**Nup160 – Nuclear pore complex protein Nup160, Mus musculus [Q9Z0W3]**

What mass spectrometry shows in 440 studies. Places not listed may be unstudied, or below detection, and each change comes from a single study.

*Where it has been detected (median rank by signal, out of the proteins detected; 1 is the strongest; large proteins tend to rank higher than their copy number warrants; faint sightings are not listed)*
- CGR8 cells — rank 260 of 6000 (1 study)
- adipose tissue — rank 600 of 6500 (1 study)
- retinal progenitor cells — rank 580 of 4700 (1 study)
- embryo head — rank 770 of 7400 (1 study)
- gastruloids — rank 640 of 5000 (1 study)
- anterior presomitic mesoderm — rank 890 of 7500 (1 study)
- somites — rank 890 of 7500 (1 study)
- N9 microglia — rank 840 of 6300 (1 study)
- B16-F10 cells — rank 920 of 7400 (1 study)
- posterior presomitic mesoderm — rank 1000 of 7400 (1 study)
- lymph node T cells — rank 1000 of 7000 (1 study)
- ML-1 cells — rank 1000 of 7000 (1 study)
- head — rank 920 of 5800 (1 study)
- activated B cells — rank 1100 of 7800 (2 studies, 970 to 1200)
- Th2 cells — rank 1100 of 7200 (2 studies, 810 to 1300)
- cerebral microvessels — rank 600 of 2300 (1 study)
- NSC-34 cells — rank 1000 of 6300 (1 study)
- LLC cells — rank 970 of 5500 (1 study)
- B cells — rank 1100 of 6800 (2 studies, 460 to 1700)
- dendritic cells — rank 320 of 560 (1 study)
- blood progenitor cells — rank 1200 of 8300 (1 study)
- colon epithelium (Mus musculus with Citrobacter rodentium) — rank 1100 of 6300 (1 study)
- cytotoxic T cells — rank 1100 of 6600 (5 studies, 1100 to 1600)
- activated CD4+ T cells — rank 960 of 4600 (2 studies, 790 to 1100)
- kidney medullary cells — rank 930 of 4200 (1 study)
- fibroblasts — rank 1200 of 6400 (2 studies, 920 to 1400)
- spermatocytes — rank 1300 of 7000 (1 study)
- activated splenocytes — rank 1100 of 5000 (1 study)
- MH22a cells — rank 1200 of 6300 (1 study)
- B16 cells — rank 1200 of 5600 (1 study)
- forebrain — rank 1300 of 7600 (1 study)
- spinal cord neural stem cells — rank 1100 of 5400 (1 study)
- embryonic stem cells — rank 1100 of 5000 (24 studies, middle half 840 to 2000)
- neocortex — rank 1100 of 5100 (1 study)
- spleen B cells — rank 1200 of 5900 (2 studies)
- ovary — rank 1400 of 6900 (2 studies, 780 to 1900)
- Th17 cells — rank 1100 of 4600 (2 studies, 1000 to 1200)
- mIMCD-3 cells — rank 1200 of 5100 (2 studies)
- muscle satellite cells — rank 860 of 2700 (1 study)
- bone marrow pro/pre-B cells — rank 1100 of 4200 (1 study)
- lung fibroblasts — rank 1500 of 7100 (1 study)
- blood myeloid cells — rank 1400 of 6000 (1 study)
- CD8+ T cells — rank 1400 of 6500 (14 studies, middle half 1100 to 1900)
- forebrain excitatory neurons — rank 1200 of 4700 (1 study)
- spermatogonia — rank 1400 of 5900 (2 studies, 1100 to 1600)
- AML cells — rank 1300 of 5600 (1 study)
- CD4+ T cells — rank 1500 of 7100 (7 studies, 800 to 2500)
- glomeruli — rank 1800 of 9700 (1 study)
- T-cell blasts — rank 1200 of 4100 (1 study)
- LM3 cells — rank 1400 of 5800 (1 study)
- KP-1 cells — rank 1100 of 3600 (1 study)
- MutuDC cells — rank 1500 of 6400 (1 study)
- alveolar type 2 cells — rank 1100 of 3700 (1 study)
- Ba/F3 cells — rank 1300 of 4900 (3 studies, 1300 to 1400)
- Neuro-2a cells — rank 1600 of 7200 (2 studies, 1500 to 1700)
- cortical astrocytes — rank 1500 of 6500 (1 study)
- T cells — rank 1500 of 6100 (3 studies, 980 to 1800)
- iKras PDAC cells — rank 1400 of 5100 (1 study)
- γδT17 cells — rank 1500 of 6100 (1 study)
- neural progenitor cells — rank 1400 of 4600 (2 studies, 1300 to 1400)
- activated T cells — rank 950 of 2300 (1 study)
- Hoxb8-derived neutrophils — rank 1300 of 3900 (1 study)
- immortalized macrophages — rank 1400 of 4900 (1 study)
- cardiac outflow tract — rank 1600 of 6200 (1 study)
- liver endothelial cells — rank 1300 of 4100 (1 study)
- blastocyst — rank 1500 of 5100 (2 studies, 1100 to 1900)
- MEF cells — rank 1500 of 5100 (1 study)
- thymus — rank 1900 of 7900 (2 studies, 1700 to 2100)
- CLU177 cells — rank 1400 of 4100 (1 study)
- naive CD8+ T cells — rank 1500 of 4700 (2 studies, 1300 to 1600)
- spleen T cells — rank 1200 of 3300 (1 study)
- MIN6 cells — rank 1600 of 5600 (2 studies, 1400 to 1800)
- cortical neurons (Mus musculus with West Nile virus) — rank 1500 of 4800 (1 study)
- ileum — rank 1700 of 6100 (1 study)
- podocytes — rank 1600 of 5500 (2 studies)
- 8-cell embryo — rank 1400 of 3900 (2 studies, 1200 to 1500)
- pancreatic epithelial cells — rank 1600 of 5400 (1 study)
- calvarial osteoblasts — rank 1500 of 4800 (1 study)
- subcutaneous adipose tissue — rank 2100 of 8700 (1 study)
- intestinal organoids — rank 1600 of 5300 (2 studies, 1300 to 1900)
- naive CD4+ T cells — rank 1400 of 3800 (3 studies, 820 to 1400)
- visceral adipose tissue — rank 2100 of 8700 (1 study)
- primary myoblasts — rank 1600 of 5000 (2 studies, 1100 to 2200)
- lung adenocarcinoma cells — rank 1700 of 5500 (1 study)
- Hoxb8 progenitor cells — rank 1600 of 4800 (1 study)
- distal colon — rank 1800 of 6000 (1 study)
- Pfa1 embryonic fibroblasts — rank 1200 of 2800 (1 study)
- colon epithelial cells — rank 1600 of 4700 (5 studies, 1200 to 2200)
- KPK cells — rank 1400 of 3700 (1 study)
- gastric epithelial cells — rank 1500 of 4400 (1 study)
- embryo — rank 1700 of 5400 (2 studies, 910 to 2500)
- bone marrow-derived macrophages — rank 1900 of 6200 (7 studies, 1200 to 3400)
- pre-B cells — rank 1300 of 3100 (1 study)
- small intestine — rank 1800 of 6000 (2 studies, 990 to 2700)
- neural stem cells — rank 1500 of 4000 (3 studies, 1000 to 1700)
- CT26 cells — rank 1100 of 2100 (1 study)
- lineage-negative bone marrow cells — rank 1600 of 4000 (1 study)
- proximal colon — rank 1900 of 5900 (1 study)
- spinal cord stem cell cultures — rank 1700 of 4900 (1 study)
- embryonic fibroblasts — rank 1800 of 5300 (24 studies, middle half 1200 to 2200)
- preosteoclasts — rank 1900 of 5600 (1 study)
- NIH-3T3 cells — rank 1800 of 4900 (5 studies, 1400 to 2000)
- back skin — rank 1500 of 3600 (1 study)
- morula — rank 1700 of 4300 (2 studies, 1400 to 2000)
- inhibitory forebrain neurons — rank 1600 of 3800 (1 study)
- RAW264.7 cells — rank 1900 of 5300 (3 studies, 1200 to 2900)
- spleen — rank 2200 of 7000 (10 studies, middle half 1700 to 2700)
- microglia — rank 2000 of 6000 (9 studies, middle half 1800 to 2100)
- C2C12 cells — rank 2100 of 6100 (2 studies, 1200 to 2900)
- hepatoma cells — rank 2500 of 8600 (1 study)
- glomerular endothelial cells — rank 1700 of 4000 (1 study)
- immortalized bone marrow-derived macrophages — rank 1900 of 5100 (3 studies, 860 to 2300)
- mesangial cells — rank 1600 of 3500 (1 study)
- spinal cord macrophages — rank 2500 of 8400 (1 study)
- bone marrow inflammatory monocytes — rank 2200 of 6700 (1 study)
- colon (Mus musculus with Citrobacter rodentium) — rank 1900 of 4700 (1 study)
- EpH4 cells — rank 1200 of 1800 (1 study)
- natural killer cells — rank 1900 of 4600 (2 studies, 1500 to 2200)
- small intestine epithelium — rank 1800 of 4200 (2 studies, 1600 to 2000)
- Hoxb8-FL cells — rank 1400 of 2600 (1 study)
- skin fibroblasts — rank 2000 of 5400 (1 study)
- IMG microglial cells — rank 2500 of 7700 (2 studies, 2400 to 2500)
- liver sinusoidal endothelial cells — rank 2300 of 6500 (1 study)
- J774A.1 cells — rank 2200 of 5900 (1 study)
- BV-2 cells — rank 2200 of 6200 (3 studies, 2200 to 2800)
- astrocytes — rank 2300 of 6800 (2 studies, 2100 to 2600)
- hematopoietic progenitor cells — rank 2300 of 6600 (1 study)
- dentate gyrus — rank 2000 of 4700 (1 study)
- splenic red pulp macrophages — rank 2300 of 6400 (1 study)
- muscle stem cells — rank 2200 of 5900 (2 studies, 2100 to 2300)
- fetal liver HSPCs — rank 1800 of 3800 (1 study)
- dentate gyrus granule cell layer — rank 1800 of 3700 (1 study)
- neural retina — rank 2300 of 6200 (2 studies)
- bEnd.3 cells — rank 2100 of 5300 (2 studies, 1300 to 2900)
- jejunum — rank 2400 of 6700 (2 studies, 1700 to 3100)
- pancreatic islets — rank 2700 of 8400 (3 studies, 2100 to 2800)
- brain endothelial cells — rank 2100 of 4900 (4 studies, 1500 to 2500)
- mini-oocytes — rank 2300 of 6000 (1 study)
- embryonic cerebral cortex — rank 2400 of 6200 (2 studies, 2000 to 2800)
- small cell lung cancer cells — rank 2300 of 5700 (1 study)
- colon — rank 2400 of 6100 (6 studies, 1300 to 3200)
- Hepa 1-6 cells — rank 2400 of 6100 (2 studies, 1600 to 3100)
- alveolar macrophages — rank 1900 of 4000 (1 study)
- calvaria — rank 2100 of 4600 (1 study)
- Pfa1 cells — rank 2000 of 4100 (1 study)
- reprogrammed hepatocytes — rank 1900 of 3800 (1 study)
- kidney glomerulus — rank 2900 of 8800 (1 study)
- cancer-associated fibroblasts — rank 2300 of 5500 (1 study)
- MII oocytes — rank 2300 of 5200 (2 studies, 1600 to 3000)
- NCU10K cells — rank 1900 of 3600 (1 study)
- paw skin — rank 2600 of 6900 (2 studies, 2500 to 2800)
- late 2-cell embryo — rank 2300 of 5200 (2 studies, 1900 to 2700)
- pericytes — rank 2300 of 5000 (1 study)
- round spermatids — rank 2500 of 6100 (2 studies, 2000 to 3000)
- bone marrow monocytes — rank 2100 of 4100 (1 study)
- lung neutrophils — rank 2100 of 4000 (2 studies, 1700 to 2400)
- AML12 cells — rank 2100 of 4100 (3 studies, 1400 to 2600)
- tail tendon — rank 1600 of 2300 (1 study)
- pancreas — rank 2800 of 7400 (2 studies, 1600 to 4000)
- forepaw — rank 1900 of 3500 (1 study)
- GT1-7 cells — rank 2100 of 4200 (1 study)
- bone marrow neutrophils — rank 2100 of 4000 (3 studies, 1900 to 2500)
- bone marrow-derived dendritic cells — rank 1900 of 3200 (1 study)
- intestinal epithelial cells — rank 2800 of 7300 (1 study)
- hepatocytes — rank 2800 of 7100 (2 studies, 1700 to 3900)
- C2C12 myotubes — rank 2100 of 3800 (3 studies, 2000 to 2400)
- brown adipose tissue — rank 2600 of 6100 (3 studies, 2500 to 3700)
- kidney — rank 2600 of 5900 (16 studies, middle half 2200 to 3200)
- cortical thymic epithelial cells — rank 1900 of 2900 (1 study)
- preCFU-E bone marrow progenitors — rank 2300 of 4400 (1 study)
- late 1-cell embryo — rank 2500 of 5200 (2 studies, 2000 to 3000)
- bone marrow — rank 3000 of 7600 (2 studies, 2800 to 3300)
- induced regulatory T cells — rank 2200 of 3800 (1 study)
- full-grown oocytes — rank 2200 of 3800 (2 studies, 2000 to 2300)
- cortical GFP-negative cells — rank 2200 of 3900 (2 studies)
- tenocytes — rank 2800 of 6200 (1 study)
- forearm bone — rank 2800 of 6400 (1 study)
- lung tumor — rank 2500 of 5000 (2 studies, 2300 to 2700)
- lung — rank 2900 of 6400 (12 studies, middle half 2300 to 3000)
- epididymal white adipose tissue — rank 2900 of 6700 (2 studies, 2800 to 3000)
- pluripotent stem cells — rank 3000 of 7000 (1 study)
- Y1 cells — rank 2100 of 3400 (1 study)
- peritoneal mast cells — rank 2400 of 4700 (1 study)
- lymph node fibroblastic reticular cells — rank 1900 of 2800 (1 study)
- pancreatic cancer organoids — rank 2600 of 5100 (1 study)
- retina — rank 2800 of 5800 (5 studies, 1900 to 5100)
- BMA3.1A7 cells — rank 2700 of 5500 (1 study)
- preMegE bone marrow progenitors — rank 2400 of 4200 (1 study)
- quadriceps muscle — rank 2500 of 4700 (2 studies, 2100 to 3000)
- muscle — rank 2200 of 3500 (1 study)
- nucleus pulposus — rank 2400 of 4300 (1 study)
- marginal zone B cells — rank 2600 of 4900 (1 study)
- splenic marginal zone B cells — rank 2600 of 4900 (1 study)
- thoracic aorta — rank 3300 of 7900 (1 study)
- cortical cultures (Mus musculus with Human alphaherpesvirus 1) — rank 2400 of 4100 (1 study)
- Paneth cells — rank 2500 of 4600 (1 study)
- pelvis — rank 2900 of 6100 (1 study)
- testis — rank 2900 of 5900 (7 studies, 860 to 4300)
- Paneth cells (Mus musculus with Salmonella enterica) — rank 2600 of 4600 (1 study)
- prefrontal cortex — rank 2800 of 5500 (2 studies, 2500 to 3200)
- granulosa cells — rank 2200 of 3200 (1 study)
- liver — rank 3000 of 6000 (35 studies, middle half 2500 to 3600)
- cerebral cortex — rank 3200 of 6700 (6 studies, 1300 to 4300)
- hippocampal CA pyramidal cell layer — rank 2400 of 3800 (1 study)
- thalamus — rank 3700 of 8800 (1 study)
- sperm — rank 2700 of 4700 (2 studies, 2200 to 3300)
- dorsal root ganglion — rank 3800 of 8800 (2 studies, 3600 to 3900)
- pancreatic cancer cells — rank 3400 of 7100 (1 study)
- cortical neurons — rank 3000 of 5800 (6 studies, 1400 to 4200)
- oocytes — rank 2800 of 4700 (2 studies, 2500 to 3200)
- peritoneal macrophages — rank 3400 of 6800 (1 study)
- sciatic nerve — rank 3500 of 7000 (3 studies, 1800 to 3800)
- diaphragm — rank 3200 of 6100 (1 study)
- blood basophils — rank 2500 of 3700 (1 study)
- primary neurons — rank 4000 of 9200 (1 study)
- heart — rank 3100 of 5200 (6 studies, 2100 to 4100)
- femur — rank 3300 of 6200 (1 study)
- peritoneal exudate cells — rank 2900 of 4700 (1 study)
- cerebellum — rank 3400 of 6500 (4 studies, 2700 to 3800)
- hippocampus — rank 3500 of 6600 (7 studies, 2100 to 5200)
- E0771 cells — rank 3400 of 6000 (1 study)
- brain — rank 3600 of 6700 (20 studies, middle half 2800 to 4000)
- cultured microglia — rank 3800 of 7000 (1 study)
- intestine — rank 4100 of 8000 (1 study)
- stomach — rank 4000 of 7700 (3 studies, 3300 to 4000)
- aorta — rank 3200 of 4800 (1 study)
- heart left ventricle — rank 3300 of 5100 (1 study)
- striatum — rank 4300 of 8300 (2 studies, 3200 to 5400)
- kidney tubules — rank 3800 of 6600 (1 study)
- skeletal muscle — rank 4200 of 7500 (2 studies, 4100 to 4300)
- cardiomyocytes — rank 3600 of 5500 (1 study)
- glomerulus — rank 3600 of 5100 (2 studies, 2900 to 4200)
- gonadal white adipocytes — rank 4400 of 7600 (1 study)
- large intestine — rank 4400 of 7300 (1 study)

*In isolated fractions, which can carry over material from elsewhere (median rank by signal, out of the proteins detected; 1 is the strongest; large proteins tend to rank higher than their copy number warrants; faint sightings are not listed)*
- brain, pericentric heterochromatin — rank 170 of 2800 (1 study)
- liver, pericentric heterochromatin — rank 200 of 2100 (1 study)
- embryonic stem cells, chromatin — rank 290 of 3900 (4 studies, 190 to 580)
- early differentiated embryonic stem cells, chromatin — rank 340 of 4200 (1 study)
- brain, nucleus — rank 320 of 3100 (1 study)
- leptotene/zygotene spermatocytes, chromatin — rank 240 of 1700 (1 study)
- epiblast stem cells, chromatin — rank 380 of 4000 (1 study)
- embryonic stem cells, nuclear extract — rank 350 of 3200 (2 studies, 230 to 470)
- forebrain excitatory neurons, nucleus — rank 320 of 2100 (1 study)
- hepatic stellate cells, membranes — rank 500 of 3900 (1 study)
- pluripotent stem cells, chromatin — rank 620 of 5600 (1 study)
- C2C12 cells, nucleus — rank 700 of 5800 (1 study)
- mesothelial cells, membranes — rank 730 of 6000 (1 study)
- liver, nucleus — rank 520 of 2800 (1 study)
- stem cells, chromatin — rank 740 of 4600 (1 study)
- small intestinal epithelial cells, membranes — rank 940 of 6400 (1 study)
- pancreas, soluble fraction — rank 780 of 4000 (1 study)
- embryonic stem cells, mitotic chromosomes — rank 710 of 3100 (1 study)
- embryonic stem cells, nucleus — rank 820 of 4200 (3 studies, 570 to 1000)
- pachytene/diplotene/diakinesis spermatocytes, chromatin — rank 590 of 2000 (1 study)
- cerebral cortex, synaptoneurosomes — rank 1800 of 8600 (1 study)
- bone marrow, membranes — rank 1900 of 8500 (1 study)

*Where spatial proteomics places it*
- nucleus, including nuclear pore complex — cortical neurons
- nucleus — liver

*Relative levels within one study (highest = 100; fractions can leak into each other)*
- blastocyst 100, 8-cell embryo 79, morula 62, MII oocytes 53, down to late 1-cell embryo 42
- microglia 100, BV-2 cells 58, cultured microglia 25
- paw skin 100, dorsal root ganglion 58, dorsal spinal cord 44, sciatic nerve 34
- fractions of neural stem cells: nucleus 100, whole 33, cytosol 9

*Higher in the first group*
- anti-IgM + anti-CD40 (40 h) vs naive, in B cells purified from lymph nodes of adult C57BL/6 mice: 1.6× (n=3)
- anti-IgM + anti-CD40 + IL-4 (40 h) vs naive, in B cells purified from lymph nodes of adult C57BL/6 mice: 1.7× (n=3)
- anti-IgM + IL-4 (40 h) vs naive, in B cells purified from lymph nodes of adult C57BL/6 mice: 1.5× (n=3)
- blastocyst vs full-grown oocyte, in blastocysts from C57BL/6J female x PWK/PhJ male mice, cultured in vitro from 8-cell embryos vs full-grown oocytes of C57BL/6J female mice: 3.1× (n=2)
- CYLD-deficient vs wild-type, day 4 of reprogramming, in mouse embryonic fibroblasts and early iPSC colonies during reprogramming with Yamanaka factors: 1.7× (n=3)
- day 4 neutrophils vs day 0 progenitors, control cells, in neutrophils differentiated from mouse Hoxb8 cells for 4 days vs mouse Hoxb8 cell-derived progenitors, before differentiation: 1.5× (n=3)
- bleomycin vs saline, in Vcan heterozygous mice, in lung tissue of mice: 1.6× (n=3)
- osmotic stress (sucrose 450 mosm/L, 24 h) vs control medium, both mock transfected, in mouse embryonic fibroblast (MEF) cells: 1.5× (n=5)
- APP NL-G-F knock-in vs wild type, 12 months old, in CD11b-positive microglia isolated from cerebrum of mice: 1.6× (n=3)

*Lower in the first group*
- Compound 27 Elovl1 inhibitor (7 days) vs vehicle, in membrane fraction of bone marrow cells from INR leukemic mice co-cultured with bone marrow endothelial cells: 1.7× (n=3)
- diet-induced obesity (high-fat diet) vs normal chow control, in brown adipose tissue of adult male C57BL/6J mice: 1.7× (n=6)
- Pam3CSK4 (100 ng/mL, 6 h) vs untreated, in immortalized bone-marrow-derived macrophages from mice: 1.6× (n=3)
- Pam3CSK4 priming then transfected Kdo2-lipid A vs untreated, in immortalized bone-marrow-derived macrophages from mice: 1.7× (n=3)
- Pam3CSK4 priming then transfected lipid IVa vs untreated, in immortalized bone-marrow-derived macrophages from mice: 1.5× (n=3)
- 4-OHT-induced Cdk8 deletion (Cdk8/19 knockout) vs ethanol vehicle, in small intestinal organoids from VillinCreER T2 Cdk8 flox/flox Cdk19 knockout mice: 1.6× (n=3)
- 4 weeks vs 1 week of age, in kidney of C57BL/6J mice: 1.6× (n=10)
- Slc33a1 knockout with empty vector vs Slc33a1 cDNA add-back, in Slc33a1 knockout KPK mouse lung cancer cells: 1.5× (n=3)
- hepatocyte Tsc1 knockout with RagA GTP vs wild type, in livers of adult female mice after 24 h fasting: 1.3× (n=4)
- IgE and IL-4 vs untreated, in cultured primary mouse mast cells: 1.9× (n=4)
- Cln3Δex7/8 homozygous vs control, at 12 months of age, in acutely isolated (CD11b MACS) microglia from mice: 1.6× (n=4)
- postnatal day 5 vs day 2, in oocytes isolated from mouse ovaries: 1.7× (n=6)

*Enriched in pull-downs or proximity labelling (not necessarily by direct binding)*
- EdU pulse vs DMSO control, harvested immediately, in streptavidin pull-downs of EdU-labelled DNA-bound proteins from murine polyomavirus-infected C57 mouse embryonic fibroblasts: 31× (n=5)
- anti-PER2 immunoprecipitation vs IgG control, wild-type extract, in immunoprecipitates from liver nuclear extracts of mice: 3.6× (n=2)
- KLF5 antibody pull-down vs IgG control, in anti-KLF5 and control IgG immunoprecipitations from mouse trophoblast stem cells: quantified only in TSC KLF5 (n=3)

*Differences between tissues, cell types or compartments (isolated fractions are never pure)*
- brain capillary fraction vs whole brain lysate, in Mus musculus: 3.2× higher (n=4)
- isolated brain endothelial cells vs full brain tissue, in Mus musculus: 2.8× higher (n=4)
- kidney vs liver, ZT4, in Mus musculus nuclear extract: 1.7× lower (n=3)
- kidney vs liver, ZT7, in Mus musculus nuclear extract: 2.2× lower (n=3)
- lung vs liver, ZT7, in Mus musculus nuclear extract: 2.6× lower (n=3)
- nucleus vs whole cell input, in mouse neural stem cells: 3.1× higher (n=4)
- nucleus vs cytosol, in mouse neural stem cells: 11× higher (n=4)
- TIS vs parental cell lysate, in Mus musculus T-cell blasts: quantified only in CD4 T cells (n=3)

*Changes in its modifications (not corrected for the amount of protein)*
- S915 phosphorylation (Q9Z0W3): human ULK1 re-expression vs vector control, both starved in HBSS, in ULK1/ULK2 double knockout mouse embryonic fibroblasts: 13× higher (n=5)